Exocyst complex component EXO70 (EXO70), Saccharomyces cerevisiae

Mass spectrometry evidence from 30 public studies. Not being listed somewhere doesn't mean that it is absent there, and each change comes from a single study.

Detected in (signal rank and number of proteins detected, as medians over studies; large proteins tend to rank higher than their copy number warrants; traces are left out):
- cultured cells; no. 2300 of 3800 (27 studies, middle half 2100 to 2500)

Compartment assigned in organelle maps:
- plasma membrane (UniProt gives cytoplasmic vesicle and secretory vesicle); yeast cells

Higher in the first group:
- Saccharomyces cerevisiae cells; 42 °C for 60 min vs 25 °C, Hsf1-depleted Msn2/4-deleted cells: 1.9-fold (n=3)
- whole-cell homogenate of Saccharomyces cerevisiae (strain SSY122) cells grown in SCD medium; 8 mM DTT (2 h) vs untreated: 1.6-fold (n=3)
- mitochondria isolated from Saccharomyces cerevisiae YPH499 cells; 37 °C vs 23 °C in wild type: 2.1-fold (n=4)

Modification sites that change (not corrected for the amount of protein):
- S572 phosphorylation (P19658): Saccharomyces cerevisiae wild-type cells grown in synthetic dextrose complete medium; nitrogen starvation vs exponential growth, wild type: 1.6-fold lower (n=6)